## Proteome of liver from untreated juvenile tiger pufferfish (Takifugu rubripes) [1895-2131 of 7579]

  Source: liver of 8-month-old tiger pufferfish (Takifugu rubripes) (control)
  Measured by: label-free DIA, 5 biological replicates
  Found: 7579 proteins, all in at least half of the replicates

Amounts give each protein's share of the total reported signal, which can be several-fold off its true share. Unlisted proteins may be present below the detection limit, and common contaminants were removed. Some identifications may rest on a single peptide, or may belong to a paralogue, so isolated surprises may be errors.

id,description,amount (ppm),found_in
A0A674MVU1,V-type proton ATPase subunit C,51,5/5
cav1,Caveolin-1,51,5/5
A0A674MK90,Hexokinase-1,51,5/5
eif3m,Eukaryotic translation initiation factor 3 subunit M,51,5/5
LOC101061038,PDZ and LIM domain protein 5-like,51,5/5
aip,peptidylprolyl isomerase,51,5/5
LOC101077864,Prolyl endopeptidase,51,5/5
A0A3B5JVD9,Protein phosphatase 1A,51,5/5
asmtl,Acetylserotonin O-methyltransferase like,51,5/5
nsun2,tRNA (cytosine(34)-C(5))-methyltransferase,51,5/5
wdr12,Ribosome biogenesis protein WDR12,51,5/5
MRTO4,Ribosome assembly factor mrt4,51,5/5
gnpnat1,Glucosamine 6-phosphate N-acetyltransferase,51,5/5
LOC101061952,Copine-3-like,51,5/5
LOC101070756,medium-chain acyl-CoA dehydrogenase,51,5/5
ADRM1,Adhesion regulating molecule 1,51,5/5
hnrnpa3,Heterogeneous nuclear ribonucleoprotein A3,51,5/5
LOC101063780,Small ubiquitin-related modifier 3-like,51,5/5
ankmy2,Ankyrin repeat and MYND domain containing 2,51,5/5
A0A674MBH8,Long-chain-fatty-acid--CoA ligase,51,5/5
htra2,HtrA serine peptidase 2,51,5/5
LOC101069117,Serine/threonine-protein phosphatase,51,5/5
srsf1,"Splicing factor, arginine/serine-rich 1",51,5/5
ergic1,Endoplasmic reticulum-Golgi intermediate compartment protein,50,5/5
H2RIY1,LUC7-like (S. cerevisiae),50,5/5
NUP210,Nucleoporin 210,50,5/5
LOC101069816,Si:ch211-210c8.6,50,5/5
LOC101065611,Serine/arginine-rich splicing factor 11-like,50,5/5
selenoj,Selenoprotein J,50,5/5
A0A3B5KQW1,EH-domain containing 4,50,5/5
LOC101067170,High mobility group protein B1,50,5/5
A0A674NXA9,Ketohexokinase,50,5/5
LOC101076991,Heterogeneous nuclear ribonucleoprotein K,50,5/5
LOC101071295,ADP-ribosylation factor-like protein 8B,50,5/5
A0A674NAM7,Rho GDP-dissociation inhibitor 1,50,5/5
pm20d1,Peptidase M20 domain containing 1,50,5/5
aifm2,Ferroptosis suppressor protein 1,50,5/5
NCSTN,Nicastrin,50,5/5
plxnb2a.1,Plexin b2a,50,5/5
LOC101073899,Diamine acetyltransferase 2,50,5/5
A0A3B5KEM0,3CxxC-type domain-containing protein,50,5/5
LOC101067772,UDP-N-acetylhexosamine pyrophosphorylase-like protein 1,50,5/5
c6,Complement C6,50,5/5
A0A674MCR8,Mitochondrial-processing peptidase subunit beta,50,5/5
A0A674MKZ1,"Alpha-1,4 glucan phosphorylase",50,5/5
LOC101068874,phosphopyruvate hydratase,50,5/5
LOC101076362,Dihydropyrimidinase-related protein 3,50,5/5
LOC101073902,Dynamin-1-like protein,49,5/5
A0A674M9P7,Ubiquitin-fold modifier 1,49,5/5
LOC101066563,Mitogen-activated protein kinase,49,5/5
LOC101068656,Carbonic anhydrase,49,5/5
A0A674NRW8,"Scavenger receptor class B, member 2c",49,5/5
thoc1,THO complex 1,49,5/5
bphl,Biphenyl hydrolase like,49,5/5
LOC101073058,Atlastin-2,49,5/5
H2TRF6,L-lactate dehydrogenase,49,5/5
fermt2,Fermitin family member 2,49,5/5
LOC101076203,ADP-dependent glucokinase-like,49,5/5
abhd14b,Putative protein-lysine deacylase ABHD14B,49,5/5
ndufb5,"NADH dehydrogenase [ubiquinone] 1 beta subcomplex subunit 5, mitochondrial",49,5/5
AP3B1,AP-3 complex subunit beta,49,5/5
vps29,Vacuolar protein sorting-associated protein 29,49,5/5
CUL7,Cullin 9,49,5/5
cxadr,CXADR Ig-like cell adhesion molecule,49,5/5
APIP,Methylthioribulose-1-phosphate dehydratase,49,5/5
acad11,Acyl-CoA dehydrogenase family member 11,49,5/5
naa50,N-alpha-acetyltransferase 50,49,5/5
ctbs,Chitobiase,48,5/5
phf5a,PHD finger protein 5A,48,5/5
clcc1,Chloride channel CLIC-like protein 1,48,5/5
sbds,Ribosome maturation protein SBDS,48,5/5
ATP2A3,Calcium-transporting ATPase,48,5/5
scfd1,Sec1 family domain containing 1,48,5/5
ndufb8,"NADH dehydrogenase [ubiquinone] 1 beta subcomplex subunit 8, mitochondrial",48,5/5
LOC101074487,Metalloreductase STEAP4-like,48,3/5
mylk,Myosin light chain kinase,48,5/5
NAA15,"N(alpha)-acetyltransferase 15, NatA auxiliary subunit",48,5/5
LOC101074625,F-actin-capping protein subunit alpha,48,5/5
LOC101061157,N-acyl-aromatic-L-amino acid amidohydrolase,48,5/5
A0A674P0X1,Transmembrane 9 superfamily member,48,5/5
LOC101066252,Disco-interacting protein 2 homolog B-A,48,5/5
casp6,Caspase-6,48,5/5
pdcd11,Programmed cell death 11,48,5/5
A0A674M9W7,Ubiquitin-like domain-containing protein,48,5/5
IGFALS,Insulin like growth factor binding protein acid labile subunit,48,5/5
LOC101078355,Toll-interacting protein,48,5/5
LOC101071239,"Keratin, type I cytoskeletal 18-like",48,5/5
A0A674NGL6,Dehydrogenase/reductase (SDR family) member 13b.1,48,5/5
pycard,CARD domain-containing protein,48,5/5
DAPK2,Death-associated protein kinase 2b,48,5/5
SNX2,Sorting nexin 2,48,5/5
dusp23,protein-tyrosine-phosphatase,48,5/5
A0A674NTS4,Interferon/interleukin receptor domain-containing protein,48,5/5
nsfl1c,NSFL1 cofactor p47,48,5/5
LOC101069418,Vesicle-fusing ATPase,48,5/5
cetp,Cholesteryl ester transfer protein,48,5/5
A0A3B5K226,"Hydroxymethylglutaryl-CoA lyase, mitochondrial",48,5/5
golph3,Golgi phosphoprotein 3,48,5/5
DIAPH1,Diaphanous related formin 1,47,5/5
ctps1,CTP synthase,47,5/5
MAPK13,mitogen-activated protein kinase,47,5/5
hspa14,Heat shock protein family A (Hsp70) member 14,47,5/5
A0A674PKX4,Carboxypeptidase,47,5/5
MAN1C1,"alpha-1,2-Mannosidase",47,5/5
A0A674M954,"Polymerase (DNA-directed), delta interacting protein 2",47,5/5
enpp2l,Ectonucleotide pyrophosphatase/phosphodiesterase 2,47,5/5
ndufs6,NADH:ubiquinone oxidoreductase subunit S6,47,5/5
csnk1a1,non-specific serine/threonine protein kinase,47,5/5
LOC105416636,Uncharacterized LOC105416636,47,5/5
COPS3,COP9 signalosome complex subunit 3,47,5/5
LOC101062367,Dehydrogenase/reductase (SDR family) member 13b.1,47,5/5
prpf40a,Pre-mRNA processing factor 40 homolog A,47,5/5
A0A674MA05,Deoxynucleoside triphosphate triphosphohydrolase SAMHD1,47,5/5
fech,Ferrochelatase,47,5/5
aimp2,Aminoacyl tRNA synthetase complex interacting multifunctional protein 2,47,5/5
LOC101066870,Cytochrome c oxidase subunit NDUFA4-like,47,5/5
lmf2,Lipase maturation factor,47,5/5
pyroxd2,Pyridine nucleotide-disulfide oxidoreductase domain-containing protein 2,47,5/5
LOC101067734,Solute carrier family 25 member 36-A,46,5/5
Hibadha,3-hydroxyisobutyrate dehydrogenase,46,5/5
A0A674MD78,Sorting nexin 4,46,5/5
mpv17,Protein Mpv17,46,5/5
abcc2,ABC-type glutathione-S-conjugate transporter,46,5/5
grsf1,G-rich RNA sequence binding factor 1,46,5/5
aspg,asparaginase,46,5/5
NADH2,NADH-ubiquinone oxidoreductase chain 2,46,5/5
A0A3B5KLB4,Chitinase domain-containing protein 1,46,5/5
psmb8,Proteasome subunit beta,46,5/5
A0A674PL40,"Integrin, alpha 9",46,5/5
LOC101078280,ELAV-like protein,46,5/5
LOC101077182,Nucleoporin NUP42,46,5/5
nmnat1,Nicotinamide-nucleotide adenylyltransferase,46,5/5
LOC105417439,15-hydroxyprostaglandin dehydrogenase,46,5/5
rnf213b,RING-type E3 ubiquitin transferase,46,5/5
TJP1,Tight junction protein 1b,46,5/5
clns1a,Methylosome subunit pICln,46,5/5
LOC101076975,"L-threonine 3-dehydrogenase, mitochondrial-like",46,5/5
idh3g,Isocitrate dehydrogenase,46,5/5
A0A3B5K2C7,Si:ch73-234b20.5,46,5/5
AK1,Adenylate kinase isoenzyme 1,46,5/5
btk,Tyrosine-protein kinase,46,5/5
GMPR,GMP reductase,45,5/5
LOC101069420,DnaJ homolog subfamily C member 7-like,45,5/5
atp6v0a1,V-type proton ATPase subunit a,45,5/5
A0A674PC75,Zinc finger CCCH domain-containing protein 15,45,5/5
RANGAP1,Ran GTPase activating protein 1,45,5/5
srsf4,Serine and arginine rich splicing factor 4,45,5/5
LOC101062096,ATP-binding cassette sub-family F member 2,45,5/5
LOC101061159,Tetraspanin,45,5/5
LOC101077514,Sushi domain-containing protein,45,5/5
LOC115246443,Inositol-1-monophosphatase,45,5/5
ap1m2,AP-1 complex subunit mu-2,45,5/5
LOC105417634,Guanine nucleotide-binding protein subunit gamma,45,5/5
A0A674P4H8,Inter-alpha-trypsin inhibitor heavy chain 3,45,5/5
kiaa1143,Zgc:77056,45,5/5
LOC101078571,Protein phosphatase 1B-like,45,5/5
scamp2,Secretory carrier-associated membrane protein,45,5/5
GFM1,"Elongation factor G, mitochondrial",45,5/5
LOC101068452,Guanine nucleotide-binding protein G(i) subunit alpha-3,45,5/5
A0A674MM95,Solute carrier family 2 member 5,45,5/5
siat6,"ST3 beta-galactoside alpha-2,3-sialyltransferase 3",45,5/5
rent1,Putative regulator of nonsense transcripts 1,45,5/5
PFKP,ATP-dependent 6-phosphofructokinase,45,5/5
LOC101063939,non-specific serine/threonine protein kinase,45,5/5
LOC101077107,Fragile X mental retardation syndrome-related protein 1,45,5/5
mapk1,Mitogen-activated protein kinase,45,5/5
hacd2,Very-long-chain (3R)-3-hydroxyacyl-CoA dehydratase,45,5/5
CSK,Tyrosine-protein kinase,45,5/5
POLR2B,DNA-directed RNA polymerase subunit beta,45,5/5
ptrh2,peptidyl-tRNA hydrolase,45,5/5
APOH,Beta-2-glycoprotein 1,45,5/5
LOC101071293,SUMO-activating enzyme subunit 1,45,5/5
RAB9A,"RAB9A, member RAS oncogene family",45,5/5
chchd3,Coiled-coil-helix-coiled-coil-helix domain containing 3,45,5/5
strap,Serine-threonine kinase receptor-associated protein,44,5/5
LOC101061384,Apoptotic chromatin condensation inducer in the nucleus,44,5/5
H2T3C8,Acylamino-acid-releasing enzyme,44,5/5
MAP2K6,mitogen-activated protein kinase kinase,44,5/5
TMED6,Transmembrane p24 trafficking protein 6,44,5/5
A0A674MJ14,Tubulin folding cofactor B,44,5/5
LOC101079608,non-specific serine/threonine protein kinase,44,5/5
LOC105419987,Emerin,44,5/5
chtopa,Chromatin target of PRMT1a,44,5/5
A0A3B5JUY9,Solute carrier family 29 member 1a,44,5/5
LOC101072725,LIM domain and actin-binding protein 1-like,44,5/5
trmt6,tRNA (adenine(58)-N(1))-methyltransferase non-catalytic subunit TRM6,44,5/5
LOC101070585,Eosinophil peroxidase-like,44,5/5
LOC101072643,Protein DDI1 homolog 2,44,5/5
LOC101078311,Nectin-2-like,44,5/5
A0A674MH08,Heterogeneous nuclear ribonucleoprotein L,44,5/5
LOC101067067,FAS-associated death domain protein,44,5/5
A0A3B5KNQ6,Phosphatidylinositol-specific phospholipase C X domain-containing protein,44,5/5
A0A674MYC1,"NPL4 homolog, ubiquitin recognition factor",44,5/5
LOC101080197,Guanine nucleotide-binding protein G(i) subunit alpha-2,44,5/5
serpind1,Serpin family D member 1,44,5/5
hsd17b8,Hydroxysteroid (17-beta) dehydrogenase 8,44,5/5
LOC101066421,Heterogeneous nuclear ribonucleoprotein D0-like,44,5/5
TNPO2,Transportin 2,44,5/5
LOC101072607,non-specific serine/threonine protein kinase,44,5/5
ctsl.1,Cathepsin L.1,44,5/5
A0A674N617,Coronin,44,5/5
ptpa,Serine/threonine-protein phosphatase 2A activator,44,5/5
PPP2R5B,Serine/threonine-protein phosphatase 2A 56 kDa regulatory subunit beta isoform,44,5/5
UBE3A,Ubiquitin-protein ligase E3A,44,5/5
LOC101072908,peptidylprolyl isomerase,44,5/5
LOC101076743,Ribose-phosphate pyrophosphokinase 1,44,5/5
LOC115247216,Cilia- and flagella-associated protein 251-like,44,5/5
slc25a40,Mitochondrial glutathione transporter SLC25A40,44,5/5
MAN2A2,Alpha-mannosidase,44,5/5
A0A3B5K4D9,COMM domain containing 7,44,5/5
rab20,"RAB20, member RAS oncogene family",44,5/5
ero1b,Endoplasmic reticulum oxidoreductase 1 beta,44,5/5
pxmp2,Peroxisomal membrane protein 2,44,5/5
LOC101071942,Rho-related GTP-binding protein RhoA-D,44,5/5
add1,Adducin 1,43,5/5
LOC101071345,Signal transducer and activator of transcription,43,5/5
smc3,Structural maintenance of chromosomes 3,43,5/5
A0A674MVF3,Lysophospholipid acyltransferase 5,43,5/5
plekhf2,Pleckstrin homology and FYVE domain containing 2,43,5/5
znf207,Zinc finger protein 207,43,5/5
LOC115246522,GTPase-activating protein and VPS9 domain-containing protein 1-like,43,5/5
SDHB,"Succinate dehydrogenase [ubiquinone] iron-sulfur subunit, mitochondrial",43,5/5
LOC101069823,Coronin,43,5/5
atp1b1a,Sodium/potassium-transporting ATPase subunit beta,43,5/5
LOC101068554,FACT complex subunit,43,5/5
HNRNPH3,Heterogeneous nuclear ribonucleoprotein H3,43,5/5
TMEM38B,Trimeric intracellular cation channel type B,43,5/5
LOC101075099,Basement membrane-specific heparan sulfate proteoglycan core protein-like,43,5/5
H2TMJ9,Eukaryotic translation initiation factor 4H,43,5/5
prxl2b,Prostamide/prostaglandin F synthase,43,5/5
jagn1b,Jagunal homolog 1b,43,5/5
DNM1L,Dynamin-1-like protein,43,5/5
galcb,Galactocerebrosidase,43,5/5
cops2,COP9 signalosome complex subunit 2,43,5/5
LOC101074178,Protein BUD31 homolog,43,5/5
odr4,Protein odr-4 homolog,43,5/5
ndufa7,NADH dehydrogenase [ubiquinone] 1 alpha subcomplex subunit 7,43,5/5